## Proteins in exhaled breath condensate from healthy adults

Exhaled breath condensate is gathered by having a person breathe normally for about 15 minutes through a chilled collection tube. The condensed droplets carry traces of the fluid lining the airways. These healthy adults were controls in a study testing whether Mycobacterium tuberculosis molecules can be found in breath to diagnose pulmonary tuberculosis. The collection device had a filter to keep out bacteria and a valve that trapped saliva, and samples testing positive for salivary amylase were discarded.

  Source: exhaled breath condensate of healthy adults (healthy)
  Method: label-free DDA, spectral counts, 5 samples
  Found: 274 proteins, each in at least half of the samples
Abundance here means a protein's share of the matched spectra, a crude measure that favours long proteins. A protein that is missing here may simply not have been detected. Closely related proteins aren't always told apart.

  ALB (Albumin) [9.4%]
  C3 (Complement C3) [4.8%]
  APOB (Apolipoprotein B-100) [4.1%]
  A2M (Alpha-2-macroglobulin) [3.5%]
  SERPINA1 (Alpha-1-antitrypsin) [3.4%]
  TF (Serotransferrin) [2.9%]
  P0DOX5 (Immunoglobulin gamma-1 heavy chain) [1.8%]
  C4B (Complement C4-B) [1.7%]
  APOA1 (Apolipoprotein A-I) [1.6%]
  FGA (Fibrinogen alpha chain) [1.5%]
  FGB (Fibrinogen beta chain) [1.4%]
  HPX (Hemopexin) [1.2%]
  P0DOX7 (Immunoglobulin kappa light chain) [1.2%]
  FGG (Fibrinogen gamma chain) [1.1%]
  CP (Ceruloplasmin) [1%]
  SERPINC1 (Antithrombin-III) [0.99%]
  HP (Haptoglobin) [0.99%]
  ITIH1 (Inter-alpha-trypsin inhibitor heavy chain H1) [0.84%]
  SERPINA3 (Alpha-1-antichymotrypsin) [0.79%]
  FN1 (Fibronectin) [0.72%, seen in 3 of 5]
  C5 (Complement C5) [0.71%, seen in 3 of 5]
  ITIH2 (Inter-alpha-trypsin inhibitor heavy chain H2) [0.69%]
  ITIH4 (Inter-alpha-trypsin inhibitor heavy chain H4) [0.69%]
  IGHM (Immunoglobulin heavy constant mu) [0.55%]
  IGHG2 (Immunoglobulin heavy constant gamma 2) [0.54%]
  TTR (Transthyretin) [0.54%]
  CFB (Complement factor B) [0.53%, seen in 4 of 5]
  CFH (Complement factor H) [0.47%]
  GC (Vitamin D-binding protein) [0.44%]
  SERPING1 (Plasma protease C1 inhibitor) [0.44%]
  A1BG (Alpha-1B-glycoprotein) [0.41%, seen in 4 of 5]
  APOA4 (Apolipoprotein A-IV) [0.37%, seen in 3 of 5]
  SERPIND1 (Heparin cofactor 2) [0.35%, seen in 4 of 5]
  P0DOX8 (Immunoglobulin lambda-1 light chain) [0.33%]
  IGHA1 (Immunoglobulin heavy constant alpha 1) [0.33%]
  HBA1 (Hemoglobin subunit alpha) [0.32%]
  HRG (Histidine-rich glycoprotein) [0.32%, seen in 4 of 5]
  SERPINA4 (Kallistatin) [0.31%, seen in 3 of 5]
  HBB (Hemoglobin subunit beta) [0.3%]
  ACTB (Actin, cytoplasmic 1) [0.3%]
  PZP (Pregnancy zone protein) [0.29%, seen in 3 of 5]
  CLU (Clusterin) [0.29%]
  KNG1 (Kininogen-1) [0.27%]
  AZGP1 (Zinc-alpha-2-glycoprotein) [0.27%]
  C9 (Complement component C9) [0.25%, seen in 3 of 5]
  APOE (Apolipoprotein E) [0.24%, seen in 3 of 5]
  ORM1 (Alpha-1-acid glycoprotein 1) [0.23%]
  SERPINF2 (Alpha-2-antiplasmin) [0.23%]
  AGT (Angiotensinogen) [0.22%]
  C4BPA (C4b-binding protein alpha chain) [0.21%, seen in 3 of 5]
  VWF (von Willebrand factor) [0.21%, seen in 3 of 5]
  C8B (Complement component C8 beta chain) [0.21%, seen in 4 of 5]
  PROS1 (Vitamin K-dependent protein S) [0.21%, seen in 3 of 5]
  SERPINA7 (Thyroxine-binding globulin) [0.21%, seen in 3 of 5]
  PLG (Plasminogen) [0.21%]
  ITIH3 (Inter-alpha-trypsin inhibitor heavy chain H3) [0.2%, seen in 3 of 5]
  C6 (Complement component C6) [0.2%, seen in 3 of 5]
  IGFALS (Insulin-like growth factor-binding protein complex acid labile subunit) [0.2%, seen in 3 of 5]
  GSN (Gelsolin) [0.2%, seen in 3 of 5]
  C2 (Complement C2) [0.19%, seen in 3 of 5]
  TLN1 (Talin-1) [0.19%, seen in 3 of 5]
  VTN (Vitronectin) [0.19%]
  PON1 (Serum paraoxonase/arylesterase 1) [0.18%, seen in 3 of 5]
  THBS1 (Thrombospondin-1) [0.17%, seen in 3 of 5]
  IGLC2 (Immunoglobulin lambda constant 2) [0.17%]
  C1S (Complement C1s subcomponent) [0.17%, seen in 3 of 5]
  KRT16 (Keratin, type I cytoskeletal 16) [0.17%, seen in 4 of 5]
  KRT6B (Keratin, type II cytoskeletal 6B) [0.17%]
  RBP4 (Retinol-binding protein 4) [0.16%]
  AHSG (Alpha-2-HS-glycoprotein) [0.15%]
  F13A1 (Coagulation factor XIII A chain) [0.15%, seen in 3 of 5]
  S100A9 (Protein S100-A9) [0.15%]
  ORM2 (Alpha-1-acid glycoprotein 2) [0.15%]
  KLKB1 (Plasma kallikrein) [0.14%, seen in 3 of 5]
  LRG1 (Leucine-rich alpha-2-glycoprotein) [0.14%, seen in 3 of 5]
  F5 (Coagulation factor V) [0.14%, seen in 3 of 5]
  CPN2 (Carboxypeptidase N subunit 2) [0.14%, seen in 3 of 5]
  SERPINA6 (Corticosteroid-binding globulin) [0.14%, seen in 3 of 5]
  F2 (Prothrombin) [0.13%, seen in 3 of 5]
  C1R (Complement C1r subcomponent) [0.13%, seen in 3 of 5]
  AFM (Afamin) [0.13%, seen in 3 of 5]
  APOA2 (Apolipoprotein A-II) [0.13%, seen in 4 of 5]
  ATRN (Attractin) [0.13%, seen in 3 of 5]
  CFI (Complement factor I) [0.13%, seen in 3 of 5]
  GPLD1 (Phosphatidylinositol-glycan-specific phospholipase D) [0.13%, seen in 3 of 5]
  C8A (Complement component C8 alpha chain) [0.12%, seen in 4 of 5]
  FLNA (Filamin-A) [0.11%, seen in 3 of 5]
  HRNR (Hornerin) [0.11%]
  AMBP (Protein AMBP) [0.11%]
  JUP (Junction plakoglobin) [0.11%, seen in 3 of 5]
  C7 (Complement component C7) [0.1%, seen in 3 of 5]
  BCHE (Cholinesterase) [0.1%]
  HABP2 (Factor VII-activating protease) [0.099%, seen in 3 of 5]
  S100A8 (Protein S100-A8) [0.098%]
  PGLYRP2 (N-acetylmuramoyl-L-alanine amidase) [0.096%]
  LUM (Lumican) [0.094%, seen in 3 of 5]
  IGKV1-6 (Immunoglobulin kappa variable 1-6) [0.092%, seen in 3 of 5]
  LBP (Lipopolysaccharide-binding protein) [0.09%, seen in 3 of 5]
  APOD (Apolipoprotein D) [0.089%]
  SAA4 (Serum amyloid A-4 protein) [0.089%, seen in 3 of 5]
  SERPINF1 (Pigment epithelium-derived factor) [0.086%, seen in 3 of 5]
  APOH (Beta-2-glycoprotein 1) [0.084%]
  HPR (Haptoglobin-related protein) [0.084%, seen in 3 of 5]
  C8G (Complement component C8 gamma chain) [0.084%]
  FCN3 (Ficolin-3) [0.083%, seen in 3 of 5]
  CA1 (Carbonic anhydrase 1) [0.082%, seen in 3 of 5]
  CNDP1 (Beta-Ala-His dipeptidase) [0.081%, seen in 3 of 5]
  CPN1 (Carboxypeptidase N catalytic chain) [0.08%, seen in 3 of 5]
  SERPINA10 (Protein Z-dependent protease inhibitor) [0.08%, seen in 3 of 5]
  GAPDH (Glyceraldehyde-3-phosphate dehydrogenase) [0.08%]
  FBLN1 (Fibulin-1) [0.077%, seen in 3 of 5]
  SERPINA5 (Plasma serine protease inhibitor) [0.077%, seen in 3 of 5]
  F9 (Coagulation factor IX) [0.075%, seen in 3 of 5]
  IGKV3-20 (Immunoglobulin kappa variable 3-20) [0.075%]
  PFN1 (Profilin-1) [0.073%, seen in 4 of 5]
  APOC3 (Apolipoprotein C-III) [0.071%, seen in 3 of 5]
  BTD (Biotinidase) [0.071%, seen in 3 of 5]
  APCS (Serum amyloid P-component) [0.071%, seen in 3 of 5]
  IGKV4-1 (Immunoglobulin kappa variable 4-1) [0.07%]
  SELENOP (Selenoprotein P) [0.067%, seen in 3 of 5]
  IGHG4 (Immunoglobulin heavy constant gamma 4) [0.066%, seen in 3 of 5]
  PLTP (Phospholipid transfer protein) [0.066%, seen in 3 of 5]
  ADIPOQ (Adiponectin) [0.066%, seen in 3 of 5]
  CPB2 (Carboxypeptidase B2) [0.064%, seen in 3 of 5]
  TAGLN2 (Transgelin-2) [0.063%, seen in 3 of 5]
  APOL1 (Apolipoprotein L1) [0.063%, seen in 3 of 5]
  P0DOX3 (Immunoglobulin delta heavy chain) [0.061%, seen in 3 of 5]
  IGHV3-15 (Immunoglobulin heavy variable 3-15) [0.059%, seen in 4 of 5]
  YWHAZ (14-3-3 protein zeta/delta) [0.059%, seen in 4 of 5]
  LCP1 (Plastin-2) [0.059%, seen in 4 of 5]
  TPM4 (Tropomyosin alpha-4 chain) [0.059%]
  FLG2 (Filaggrin-2) [0.058%, seen in 4 of 5]
  SHBG (Sex hormone-binding globulin) [0.058%, seen in 3 of 5]
  KRT6A (Keratin, type II cytoskeletal 6A) [0.056%, seen in 3 of 5]
  LGALS3BP (Galectin-3-binding protein) [0.056%, seen in 3 of 5]
  TGFBI (Transforming growth factor-beta-induced protein ig-h3) [0.056%, seen in 3 of 5]
  APOC1 (Apolipoprotein C-I) [0.055%, seen in 3 of 5]
  CD14 (Monocyte differentiation antigen CD14) [0.055%, seen in 3 of 5]
  IGHG3 (Immunoglobulin heavy constant gamma 3) [0.054%, seen in 4 of 5]
  KRT17 (Keratin, type I cytoskeletal 17) [0.053%, seen in 3 of 5]
  GPX3 (Glutathione peroxidase 3) [0.052%, seen in 3 of 5]
  CASP14 (Caspase-14) [0.051%]
  SERPINB3 (Serpin B3) [0.051%]
  H4C1 (Histone H4) [0.051%, seen in 4 of 5]
  C1QB (Complement C1q subcomponent subunit B) [0.05%, seen in 3 of 5]
  ANXA2 (Annexin A2) [0.049%, seen in 3 of 5]
  F10 (Coagulation factor X) [0.046%, seen in 3 of 5]
  F12 (Coagulation factor XII) [0.046%, seen in 3 of 5]
  P0DOX2 (Immunoglobulin alpha-2 heavy chain) [0.044%]
  IGLV1-47 (Immunoglobulin lambda variable 1-47) [0.044%, seen in 3 of 5]
  APOM (Apolipoprotein M) [0.044%, seen in 3 of 5]
  APOC4 (Apolipoprotein C-IV) [0.039%, seen in 3 of 5]
  IGHV3-7 (Immunoglobulin heavy variable 3-7) [0.039%, seen in 3 of 5]
  B2M (Beta-2-microglobulin) [0.039%, seen in 3 of 5]
  IGHV4-28 (Immunoglobulin heavy variable 4-28) [0.039%, seen in 3 of 5]
  IGHV5-51 (Immunoglobulin heavy variable 5-51) [0.038%, seen in 3 of 5]
  APOC2 (Apolipoprotein C-II) [0.038%, seen in 3 of 5]
  IGKV3-7 (Probable non-functional immunoglobulin kappa variable 3-7) [0.038%]
  ECM1 (Extracellular matrix protein 1) [0.038%, seen in 4 of 5]
  ITGA2B (Integrin alpha-IIb) [0.038%, seen in 3 of 5]
  IGHV6-1 (Immunoglobulin heavy variable 6-1) [0.037%, seen in 4 of 5]
  PPIA (Peptidyl-prolyl cis-trans isomerase A) [0.035%, seen in 4 of 5]
  C4BPB (C4b-binding protein beta chain) [0.035%, seen in 3 of 5]
  IGHV1-69D (Immunoglobulin heavy variable 1-69D) [0.035%, seen in 3 of 5]
  FERMT3 (Fermitin family homolog 3) [0.034%, seen in 3 of 5]
  CRP (C-reactive protein) [0.034%, seen in 3 of 5]
  LYZ (Lysozyme C) [0.034%]
  ENO1 (Alpha-enolase) [0.033%, seen in 4 of 5]
  C1QC (Complement C1q subcomponent subunit C) [0.033%, seen in 3 of 5]
  PLEK (Pleckstrin) [0.033%, seen in 3 of 5]
  MASP1 (Mannan-binding lectin serine protease 1) [0.033%, seen in 3 of 5]
  IGHV4-34 (Immunoglobulin heavy variable 4-34) [0.033%, seen in 3 of 5]
  F13B (Coagulation factor XIII B chain) [0.033%, seen in 3 of 5]
  ALDOA (Fructose-bisphosphate aldolase A) [0.031%]
  ACTA1 (Actin, alpha skeletal muscle) [0.03%]
  IGKV2D-29 (Immunoglobulin kappa variable 2D-29) [0.029%]
  PCYOX1 (Prenylcysteine oxidase 1) [0.029%, seen in 3 of 5]
  IGHV1-2 (Immunoglobulin heavy variable 1-2) [0.029%, seen in 3 of 5]
  IGKV1-8 (Immunoglobulin kappa variable 1-8) [0.029%, seen in 3 of 5]
  PROZ (Vitamin K-dependent protein Z) [0.029%, seen in 3 of 5]
  HGFAC (Hepatocyte growth factor activator serine protease) [0.029%, seen in 3 of 5]
  PRDX2 (Peroxiredoxin-2) [0.028%, seen in 4 of 5]
  CTSD (Cathepsin D) [0.028%, seen in 4 of 5]
  TUBB (Tubulin beta chain) [0.028%]
  QSOX1 (Sulfhydryl oxidase 1) [0.028%, seen in 3 of 5]
  CETP (Cholesteryl ester transfer protein) [0.028%, seen in 3 of 5]
  PRG4 (Proteoglycan 4) [0.028%, seen in 3 of 5]
  CFHR1 (Complement factor H-related protein 1) [0.028%, seen in 3 of 5]
  SPP2 (Secreted phosphoprotein 24) [0.028%, seen in 3 of 5]
  CLEC3B (Tetranectin) [0.028%, seen in 3 of 5]
  IGHV2-5 (Immunoglobulin heavy variable 2-5) [0.028%, seen in 3 of 5]
  FCGBP (IgGFc-binding protein) [0.027%, seen in 3 of 5]
  IGHV1-46 (Immunoglobulin heavy variable 1-46) [0.027%, seen in 3 of 5]
  CA2 (Carbonic anhydrase 2) [0.027%, seen in 3 of 5]
  MST1 (Hepatocyte growth factor-like protein) [0.027%, seen in 3 of 5]
  HSPA8 (Heat shock cognate 71 kDa protein) [0.027%, seen in 4 of 5]
  ANXA1 (Annexin A1) [0.027%, seen in 4 of 5]
  IGKV3D-11 (Immunoglobulin kappa variable 3D-11) [0.026%, seen in 4 of 5]
  PRDX1 (Peroxiredoxin-1) [0.026%, seen in 4 of 5]
  PKM (Pyruvate kinase PKM) [0.026%]
  CFL1 (Cofilin-1) [0.026%, seen in 4 of 5]
  JCHAIN (Immunoglobulin J chain) [0.026%, seen in 4 of 5]
  HSPB1 (Heat shock protein beta-1) [0.024%, seen in 3 of 5]
  IGKV1-16 (Immunoglobulin kappa variable 1-16) [0.023%, seen in 3 of 5]
  IGHV1-3 (Immunoglobulin heavy variable 1-3) [0.023%, seen in 3 of 5]
  APMAP (Adipocyte plasma membrane-associated protein) [0.023%, seen in 3 of 5]
  C1RL (Complement C1r subcomponent-like protein) [0.023%, seen in 3 of 5]
  VCL (Vinculin) [0.023%, seen in 3 of 5]
  IGHV2-26 (Immunoglobulin heavy variable 2-26) [0.023%, seen in 3 of 5]
  IGLV2-18 (Immunoglobulin lambda variable 2-18) [0.023%, seen in 3 of 5]
  SBSN (Suprabasin) [0.022%, seen in 4 of 5]
  C1QA (Complement C1q subcomponent subunit A) [0.022%, seen in 3 of 5]
  GP1BA (Platelet glycoprotein Ib alpha chain) [0.022%, seen in 3 of 5]
  SELL (L-selectin) [0.022%, seen in 3 of 5]
  C4A (Complement C4-A) [0.022%, seen in 3 of 5]
  IGLV1-51 (Immunoglobulin lambda variable 1-51) [0.022%, seen in 3 of 5]
  CD5L (CD5 antigen-like) [0.022%, seen in 3 of 5]
  IGLV3-9 (Immunoglobulin lambda variable 3-9) [0.022%, seen in 3 of 5]
  HBD (Hemoglobin subunit delta) [0.022%, seen in 3 of 5]
  IGKV6D-21 (Immunoglobulin kappa variable 6D-21) [0.022%, seen in 3 of 5]
  CFD (Complement factor D) [0.022%, seen in 3 of 5]
  ARF1 (ADP-ribosylation factor 1) [0.022%, seen in 3 of 5]
  LCAT (Phosphatidylcholine-sterol acyltransferase) [0.022%, seen in 3 of 5]
  IGLV2-8 (Immunoglobulin lambda variable 2-8) [0.022%, seen in 3 of 5]
  IGHV3-49 (Immunoglobulin heavy variable 3-49) [0.022%, seen in 3 of 5]
  PGK1 (Phosphoglycerate kinase 1) [0.021%, seen in 4 of 5]
  IGLV3-10 (Immunoglobulin lambda variable 3-10) [0.02%, seen in 4 of 5]
  TXN (Thioredoxin) [0.019%, seen in 4 of 5]
  HSPA5 (Endoplasmic reticulum chaperone BiP) [0.018%, seen in 3 of 5]
  IGHV3-74 (Immunoglobulin heavy variable 3-74) [0.017%, seen in 3 of 5]
  IGLV9-49 (Immunoglobulin lambda variable 9-49) [0.017%, seen in 3 of 5]
  PROC (Vitamin K-dependent protein C) [0.017%, seen in 3 of 5]
  IGHV4-4 (Immunoglobulin heavy variable 4-4) [0.017%, seen in 3 of 5]
  SFN (14-3-3 protein sigma) [0.017%]
  H2AC4/H2AC1 (Histone H2A type 1-B/E) [0.017%, seen in 3 of 5]
  TUBA1B (Tubulin alpha-1B chain) [0.017%, seen in 3 of 5]
  IL1RAP (Interleukin-1 receptor accessory protein) [0.017%, seen in 4 of 5]
  H3-3A (Histone H3.3) [0.017%, seen in 3 of 5]
  F11 (Coagulation factor XI) [0.017%, seen in 3 of 5]
  IGHV3-72 (Immunoglobulin heavy variable 3-72) [0.017%, seen in 3 of 5]
  IGLV3-19 (Immunoglobulin lambda variable 3-19) [0.017%, seen in 3 of 5]
  IGKV2D-24 (Probable non-functional immunoglobulin kappa variable 2D-24) [0.017%, seen in 3 of 5]
  FETUB (Fetuin-B) [0.017%, seen in 3 of 5]
  LDHB (L-lactate dehydrogenase B chain) [0.017%, seen in 3 of 5]
  RAP1A (Ras-related protein Rap-1A) [0.017%, seen in 3 of 5]
  PI16 (Peptidase inhibitor 16) [0.017%, seen in 3 of 5]
  IGKV1-5 (Immunoglobulin kappa variable 1-5) [0.016%, seen in 3 of 5]
  TFRC (Transferrin receptor protein 1) [0.016%, seen in 3 of 5]
  SAA2 (Serum amyloid A-2 protein) [0.016%, seen in 3 of 5]
  NAV3 (Neuron navigator 3) [0.013%, seen in 4 of 5]
  RAB10 (Ras-related protein Rab-10) [0.013%, seen in 4 of 5]
  PF4 (Platelet factor 4) [0.012%, seen in 3 of 5]
  IGLV7-46 (Immunoglobulin lambda variable 7-46) [0.012%, seen in 3 of 5]
  IGHV1-24 (Immunoglobulin heavy variable 1-24) [0.012%, seen in 3 of 5]
  CAP1 (Adenylyl cyclase-associated protein 1) [0.012%, seen in 3 of 5]
  IGKV3D-15 (Immunoglobulin kappa variable 3D-15) [0.011%, seen in 3 of 5]
  P0DOX6 (Immunoglobulin mu heavy chain) [0.011%, seen in 3 of 5]
  BLVRB (Flavin reductase (NADPH)) [0.011%, seen in 3 of 5]
  COMP (Cartilage oligomeric matrix protein) [0.011%, seen in 3 of 5]
  GP5 (Platelet glycoprotein V) [0.011%, seen in 3 of 5]
  CEP350 (Centrosome-associated protein 350) [0.011%, seen in 3 of 5]
  CFHR3 (Complement factor H-related protein 3) [0.011%, seen in 3 of 5]
  IGLV3-16 (Immunoglobulin lambda variable 3-16) [0.011%, seen in 3 of 5]
  IGHV3-30-5 (Immunoglobulin heavy variable 3-30-5) [0.011%, seen in 3 of 5]
  WDR1 (WD repeat-containing protein 1) [0.011%, seen in 3 of 5]
  SAA1 (Serum amyloid A-1 protein) [0.011%, seen in 3 of 5]
  CDH5 (Cadherin-5) [0.011%, seen in 3 of 5]
  PPBP (Platelet basic protein) [0.011%, seen in 3 of 5]
  RSU1 (Ras suppressor protein 1) [0.011%, seen in 3 of 5]
  AFP (Alpha-fetoprotein) [0.011%, seen in 3 of 5]
  TPI1 (Triosephosphate isomerase) [0.0095%, seen in 3 of 5]
  PRDX6 (Peroxiredoxin-6) [0.0092%, seen in 3 of 5]
  B4GAT1 (Beta-1,4-glucuronyltransferase 1) [0.0072%, seen in 3 of 5]
  PIGR (Polymeric immunoglobulin receptor) [0.0072%, seen in 3 of 5]

Plasma proteins lead the list: albumin, complement C3, apolipoprotein B-100, alpha-2-macroglobulin, alpha-1-antitrypsin, transferrin and the fibrinogen chains. This fits a plasma-derived component of the airway lining fluid. Hemoglobin alpha and beta are also detected, so small amounts of blood may contribute.